## Sus scrofa RPL10L (ribosomal protein L10-like)

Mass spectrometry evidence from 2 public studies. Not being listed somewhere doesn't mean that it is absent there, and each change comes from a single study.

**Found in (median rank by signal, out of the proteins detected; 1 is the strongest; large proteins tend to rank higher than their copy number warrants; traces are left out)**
• left ventricle | #690 of 5000 (1 study)
• right ventricle | #710 of 5000 (1 study)
• peripheral blood mononuclear cells | #570 of 2800 (1 study)
• left atrium | #800 of 5200 (1 study)
• right atrium | #840 of 5200 (1 study)